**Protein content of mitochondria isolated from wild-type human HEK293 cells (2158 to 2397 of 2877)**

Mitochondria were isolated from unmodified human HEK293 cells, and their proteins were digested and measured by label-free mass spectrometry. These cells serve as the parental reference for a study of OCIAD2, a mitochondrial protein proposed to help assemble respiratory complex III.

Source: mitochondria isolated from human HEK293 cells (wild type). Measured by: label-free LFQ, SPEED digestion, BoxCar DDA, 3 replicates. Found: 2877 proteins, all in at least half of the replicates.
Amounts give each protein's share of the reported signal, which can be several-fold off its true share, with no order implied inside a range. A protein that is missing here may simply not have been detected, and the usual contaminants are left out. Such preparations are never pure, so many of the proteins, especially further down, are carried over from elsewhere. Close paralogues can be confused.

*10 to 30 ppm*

- ABCB6
- ACAD10
- ACP1
- ACP6
- ACTR1B
- ADAM17
- ADAR
- ADCY3
- AKR1B1
- ANP32E
- AP1M1
- AP3M1
- APOOL
- ARSA
- ASCC3
- ATXN10
- BET1
- BZW2
- C2CD5
- C6orf120
- CA2
- CACNA2D1
- CALCOCO2
- CAPN2
- CBS
- CCDC127
- CDS2
- CENPV
- CEP128
- CHMP4B
- CIAO2B
- CLTB
- CMC1
- CNPY4
- COASY
- COBL
- COL4A2
- COPZ1
- CPNE8
- CPS1
- CSNK2B
- CTSL
- CUX1
- DCP1A
- DDB1
- DDX19A/DDX19B
- DEK
- DENR
- DHX15
- DIP2B
- DLG3
- DNAJB1
- DNAJC1
- DNAJC7
- DPM3
- EEF1A2
- EFNB1
- EIF3K
- EIF6
- ELOVL1
- EMC4
- ENDOD1
- EPHA4
- ERAP1
- EXOC8
- FANCI
- FASTKD3
- FBXL20
- FKBP1A
- FLII
- FUBP1
- GLB1L2
- GLRX3
- GNG10
- GNG5
- GOLM2
- HAUS8
- HBS1L
- HLA-B
- HMGA2
- HMGCS1
- HNRNPH3
- HNRNPUL1
- HP1BP3
- HSD17B11
- HYPK
- ILK
- IPO9
- ITPA
- ITPRID2
- JAGN1
- JAK1
- KIAA1671
- KPNA3
- KPNA4
- LANCL1
- LEMD2
- LNPEP
- LNPK
- LRRC40
- LSG1
- LYPLA2
- MAN2A2
- MAP2K2
- MAPRE2
- MAZ
- MCAM
- MCM3
- MCM7
- MGRN1
- MLYCD
- MPV17
- MRPL20
- MSI2
- MTHFS
- MYG1
- NAA50
- NAGA
- NAP1L4
- NCALD
- NCS1
- NDUFV3
- NEDD8/MDP1
- NHERF2
- NLRX1
- NPLOC4
- NRBP1
- NUDT21
- NUDT9
- NUMA1
- NUP160
- NUP43
- NUP54
- NUP58
- ODR4
- ORC3
- OSBPL9
- OXSR1
- P3H3
- P3H4
- PANX1
- PCDH7
- PCM1
- PDCD2L
- PDS5A
- PFDN6
- PIGO
- PIK3R2
- PIP4P1
- PLGRKT
- PLPBP
- POGLUT2
- PPFIBP1
- PPIC
- PPP1R9A
- PPP6R1
- PRC1
- PRKCI
- PRMT5
- PRRC1
- PRRC2C
- PSMA4
- PSMB7
- PSMC6
- PSTPIP2
- PTDSS1
- PTMA
- PTP4A2
- PTRH1
- RAB33B
- RAD23B
- RAVER1
- RBM14
- RECQL
- RETREG3
- RETSAT
- RFC4
- RHOB
- RIF1
- RO60
- RPS27L
- RPS6KA3
- RTN4IP1
- SCFD2
- SEC11C
- SELENOF
- SH3GL1
- SLC25A17
- SLC26A2
- SLC27A4
- SLC29A1
- SLC35F6
- SLMAP
- SMARCE1
- SNRNP70
- SNU13
- SNX4
- SPC24
- SQLE
- SRGAP2
- SRRM1
- SRSF1
- STARD3NL
- STIM2
- STX16
- TAP1
- TBCB
- TBCD
- TFCP2
- TIMM10B
- TJP2
- TMED1
- TMEM165
- TMEM192
- TMF1
- TRA2B
- TRABD
- TRIP13
- TTF2
- TWF2
- TXNDC15
- TXNRD1
- UBE2O
- UBE2V1/UBE2V2
- UBXN6
- UGP2
- UHRF1
- ULBP3
- UNG
- UXS1
- VASP
- VPS11
- VPS13A
- VPS26A
- VPS33A
- VPS41
- XPNPEP1
- YIPF3
- YIPF5
- ZNF598